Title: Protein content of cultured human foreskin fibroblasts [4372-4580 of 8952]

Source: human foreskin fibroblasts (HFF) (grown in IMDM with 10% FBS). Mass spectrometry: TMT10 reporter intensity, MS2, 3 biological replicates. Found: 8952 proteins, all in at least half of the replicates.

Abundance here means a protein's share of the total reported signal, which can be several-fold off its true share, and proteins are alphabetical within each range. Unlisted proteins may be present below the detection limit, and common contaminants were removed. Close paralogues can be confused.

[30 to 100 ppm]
ABCB6, ATP-binding cassette sub-family B member 6
ACTR1B, Beta-centractin
AGPAT3, 1-acyl-sn-glycerol-3-phosphate acyltransferase gamma
AHDC1, Transcription factor Gibbin
AK4, Adenylate kinase 4, mitochondrial
AKT3, RAC-gamma serine/threonine-protein kinase
ALDH1L1, Cytosolic 10-formyltetrahydrofolate dehydrogenase
AMDHD2, N-acetylglucosamine-6-phosphate deacetylase
AMT, Aminomethyltransferase, mitochondrial
ANO6, Anoctamin-6
ANOS1, Anosmin-1
AP1G2, AP-1 complex subunit gamma-like 2
ARB2A, Cotranscriptional regulator ARB2A
ATP1A2, Sodium/potassium-transporting ATPase subunit alpha-2
ATP5MC2/ATP5MC1/ATP5MC3, ATP synthase F(0) complex subunit C2, mitochondrial
ATP6V0A2, V-type proton ATPase 116 kDa subunit a 2
AURKA, Aurora kinase A
BCAT2, Branched-chain-amino-acid aminotransferase, mitochondrial
BCKDK, Branched-chain alpha-ketoacid dehydrogenase kinase
BNIP1, Vesicle transport protein SEC20
BORCS5, BLOC-1-related complex subunit 5
C19orf53, Leydig cell tumor 10 kDa protein homolog
C2orf49, Ashwin
C6orf132, Uncharacterized protein C6orf132
C9orf78, Splicing factor C9orf78
CACTIN, Splicing factor Cactin
CBX6, Chromobox protein homolog 6
CCDC12, Coiled-coil domain-containing protein 12
CDC34, Ubiquitin-conjugating enzyme E2 R1
CDC7, Cell division cycle 7-related protein kinase
CDK7, Cyclin-dependent kinase 7
CDR2, Cerebellar degeneration-related protein 2
CENPC, Centromere protein C
CEP250, Centrosome-associated protein CEP250
CEP78, Centrosomal protein of 78 kDa
CHLSN, Protein cholesin
CHML, Rab proteins geranylgeranyltransferase component A 2
CHST14, Carbohydrate sulfotransferase 14
CIAO1, Probable cytosolic iron-sulfur protein assembly protein CIAO1
COQ3, Ubiquinone biosynthesis O-methyltransferase, mitochondrial
CPSF4, Cleavage and polyadenylation specificity factor subunit 4
CPXM1, Probable carboxypeptidase X1
CTCF, Transcriptional repressor CTCF
CWF19L2, CWF19-like protein 2
CYLD, Ubiquitin carboxyl-terminal hydrolase CYLD
DCLK2, Serine/threonine-protein kinase DCLK2
DCP1A, mRNA-decapping enzyme 1A
DDB2, DNA damage-binding protein 2
DDT/DDTL, D-dopachrome decarboxylase
DNAJB14, DnaJ homolog subfamily B member 14
DNAJC21, DnaJ homolog subfamily C member 21
DOCK9
DPF2, Zinc finger protein ubi-d4
DPY19L1, Protein C-mannosyl-transferase DPY19L1
EFEMP1, EGF-containing fibulin-like extracellular matrix protein 1
EFR3A, Protein EFR3 homolog A
ELP4, Elongator complex protein 4
FAM111B, Serine protease FAM111B
FAU, Ubiquitin-like FUBI-ribosomal protein eS30 fusion protein
FCHSD2, F-BAR and double SH3 domains protein 2
FECH, Ferrochelatase, mitochondrial
FER, Tyrosine-protein kinase Fer
FN3K, Fructosamine-3-kinase
FNBP4, Formin-binding protein 4
GABARAPL2, Gamma-aminobutyric acid receptor-associated protein-like 2
GALNS, N-acetylgalactosamine-6-sulfatase
GATD1, Glutamine amidotransferase-like class 1 domain-containing protein 1
GCA, Grancalcin
GCSH, Glycine cleavage system H protein, mitochondrial
GDAP1, Ganglioside-induced differentiation-associated protein 1
GFM2, Ribosome-releasing factor 2, mitochondrial
GINS3, DNA replication complex GINS protein PSF3
GLE1, mRNA export factor GLE1
GLT8D1, Glycosyltransferase 8 domain-containing protein 1
GOSR1, Golgi SNAP receptor complex member 1
GPAA1, GPI-anchor transamidase component GPAA1
HAUS5, HAUS augmin-like complex subunit 5
HDHD5, Haloacid dehalogenase-like hydrolase domain-containing 5
HLCS, Biotin--protein ligase
HMGA1, High mobility group protein HMG-I/HMG-Y
HMGN5, High mobility group nucleosome-binding domain-containing protein 5
HOOK1, Protein Hook homolog 1
HSBP1, Heat shock factor-binding protein 1
IMPDH1, Inosine-5'-monophosphate dehydrogenase 1
IRF2BP2, Interferon regulatory factor 2-binding protein 2
JARID2, Protein Jumonji
KIAA1671, Uncharacterized protein KIAA1671
KLHDC4, Kelch domain-containing protein 4
LGALS8, Galectin-8
LIN7C, Protein lin-7 homolog C
LPIN2, Phosphatidate phosphatase LPIN2
LRIG1, Leucine-rich repeats and immunoglobulin-like domains protein 1
LSM3, U6 snRNA-associated Sm-like protein LSm3
MAB21L1, Putative nucleotidyltransferase MAB21L1
MACROD1, ADP-ribose glycohydrolase MACROD1
MAEA, E3 ubiquitin-protein transferase MAEA
MED25, Mediator of RNA polymerase II transcription subunit 25
MET, Hepatocyte growth factor receptor
MGAT2, Alpha-1,6-mannosyl-glycoprotein 2-beta-N-acetylglucosaminyltransferase
MGST3, Glutathione S-transferase 3, mitochondrial
MLKL, Mixed lineage kinase domain-like protein
MOB1B, MOB kinase activator 1B
MRTFB, Myocardin-related transcription factor B
MSRB2, Methionine-R-sulfoxide reductase B2, mitochondrial
MYO5C, Unconventional myosin-Vc
NCBP2, Nuclear cap-binding protein subunit 2
NDE1, Nuclear distribution protein nudE homolog 1
NDUFA13, NADH dehydrogenase [ubiquinone] 1 alpha subcomplex subunit 13
NDUFA5, NADH dehydrogenase [ubiquinone] 1 alpha subcomplex subunit 5
NDUFB3, NADH dehydrogenase [ubiquinone] 1 beta subcomplex subunit 3
NDUFB4, NADH dehydrogenase [ubiquinone] 1 beta subcomplex subunit 4
NDUFB7, NADH dehydrogenase [ubiquinone] 1 beta subcomplex subunit 7
NDUFS5, NADH dehydrogenase [ubiquinone] iron-sulfur protein 5
NDUFS6, NADH dehydrogenase [ubiquinone] iron-sulfur protein 6, mitochondrial
NEO1, Neogenin
NEU1, Sialidase-1
NFYC, Nuclear transcription factor Y subunit gamma
NOA1, Nitric oxide-associated protein 1
NOC4L, Nucleolar complex protein 4 homolog
NOP9, Nucleolar protein 9
NOPCHAP1, NOP protein chaperone 1
NR2F2, COUP transcription factor 2
NSMCE3, Non-structural maintenance of chromosomes element 3 homolog
NSUN5, 28S rRNA (cytosine-C(5))-methyltransferase
NT5C3A, Cytosolic 5'-nucleotidase 3A
NUCKS1, Nuclear ubiquitous casein and cyclin-dependent kinase substrate 1
NUDT4, Diphosphoinositol polyphosphate phosphohydrolase 2
OGFOD3, 2-oxoglutarate and iron-dependent oxygenase domain-containing protein 3
PAXBP1, PAX3- and PAX7-binding protein 1
PCDH18, Protocadherin-18
PDE5A, cGMP-specific 3',5'-cyclic phosphodiesterase
PDZD11, PDZ domain-containing protein 11
PEX5, Peroxisomal targeting signal 1 receptor
PEX6, Peroxisomal ATPase PEX6
PIN4, Peptidyl-prolyl cis-trans isomerase NIMA-interacting 4
POLD2, DNA polymerase delta subunit 2
POLR1C, DNA-directed RNA polymerases I and III subunit RPAC1
POLR1F, DNA-directed RNA polymerase I subunit RPA43
POU2F1, POU domain, class 2, transcription factor 1
PRNP, Major prion protein
PRR14L, Protein PRR14L
PRUNE1, Exopolyphosphatase PRUNE1
PSMF1, Proteasome inhibitor PI31 subunit
PTGES, Prostaglandin E synthase
PYCR3, Pyrroline-5-carboxylate reductase 3
RAB22A, Ras-related protein Rab-22A
RAB43, Ras-related protein Rab-43
RABGGTB, Geranylgeranyl transferase type-2 subunit beta
RBM8A, RNA-binding protein 8A
RBX1, E3 ubiquitin-protein ligase RBX1
REEP3, Receptor expression-enhancing protein 3
RHOT2, Mitochondrial Rho GTPase 2
RMND5A, E3 ubiquitin-protein transferase RMND5A
RNPS1, RNA-binding protein with serine-rich domain 1
RPL7L1, Ribosomal protein uL30-like
RPUSD2, Pseudouridylate synthase RPUSD2
RSBN1L, Lysine-specific demethylase RSBN1L
SAMD4B, Protein Smaug homolog 2
SAP30BP, SAP30-binding protein
SCO1, Protein SCO1 homolog, mitochondrial
SEC14L1, SEC14-like protein 1
SELENOT, Thioredoxin reductase-like selenoprotein T
SH3BP5L, SH3 domain-binding protein 5-like
SH3RF1, E3 ubiquitin-protein ligase SH3RF1
SIGMAR1, Sigma non-opioid intracellular receptor 1
SLC15A4, Solute carrier family 15 member 4
SLC39A7, Zinc transporter SLC39A7
SMAP1, Stromal membrane-associated protein 1
SMYD5, Protein-lysine N-trimethyltransferase SMYD5
SNIP1, Smad nuclear-interacting protein 1
SNRPG/SNRPGP15, Small nuclear ribonucleoprotein G
SNX30, Sorting nexin-30
SPC24, Kinetochore protein Spc24
SPRYD4, SPRY domain-containing protein 4
STARD7, StAR-related lipid transfer protein 7, mitochondrial
STIM2, Stromal interaction molecule 2
STON1, Stonin-1
SUDS3, Sin3 histone deacetylase corepressor complex component SDS3
SYPL1, Synaptophysin-like protein 1
TAF5, Transcription initiation factor TFIID subunit 5
TANC1, Protein TANC1
TANGO6, Transport and Golgi organization protein 6 homolog
TBC1D2B, TBC1 domain family member 2B
TGS1, Trimethylguanosine synthase
TIPIN, TIMELESS-interacting protein
TMA16, Translation machinery-associated protein 16
TMEM126A, Transmembrane protein 126A
TMEM245, Transmembrane protein 245
TMEM87A, Transmembrane protein 87A
TOR4A, Torsin-4A
TRMT13, tRNA:m(4)X modification enzyme TRM13 homolog
TTC19, Tetratricopeptide repeat protein 19, mitochondrial
UAP1L1, UDP-N-acetylhexosamine pyrophosphorylase-like protein 1
UCKL1, Uridine-cytidine kinase-like 1
UHRF2, E3 ubiquitin-protein ligase UHRF2
UPP1, Uridine phosphorylase 1
VPS37A, Vacuolar protein sorting-associated protein 37A
VPS37B, Vacuolar protein sorting-associated protein 37B
WASF1, Actin-binding protein WASF1
WDR45B, WD repeat domain phosphoinositide-interacting protein 3
WWTR1, WW domain-containing transcription regulator protein 1
YRDC, Threonylcarbamoyl-AMP synthase
ZDHHC13, Palmitoyltransferase ZDHHC13
ZDHHC17, Palmitoyltransferase ZDHHC17
ZFP36L1, mRNA decay activator protein ZFP36L1
ZMIZ1, Zinc finger MIZ domain-containing protein 1
ZMYND11, Zinc finger MYND domain-containing protein 11
ZNF106, Zinc finger protein 106
ZNF483, Zinc finger protein 483